== hCG_2001986 – HCG2001986, isoform CRA_a in Homo sapiens [A0A024R5X2] ==

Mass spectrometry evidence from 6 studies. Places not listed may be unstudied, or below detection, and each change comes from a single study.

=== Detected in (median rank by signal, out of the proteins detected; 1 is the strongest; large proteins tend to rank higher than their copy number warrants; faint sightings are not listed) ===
liver microtissues [no. 130 of 1300 (1 study)]
coronary artery smooth muscle cells [no. 960 of 3600 (2 studies, 710 to 1200)]
hTERT-BJ-5ta fibroblasts [no. 950 of 2300 (1 study)]
T2 cells [no. 1900 of 4700 (1 study)]

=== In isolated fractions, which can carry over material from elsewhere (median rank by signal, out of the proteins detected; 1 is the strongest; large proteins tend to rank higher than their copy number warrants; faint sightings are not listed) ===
monocyte-derived macrophages, cell surface [no. 21 of 890 (1 study)]

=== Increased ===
surface proteins of human monocyte-derived macrophages differentiated in culture from CD14+ blood monocytes; interferon gamma (M1 polarisation) vs M-CSF-only control: 2.3× (n=2)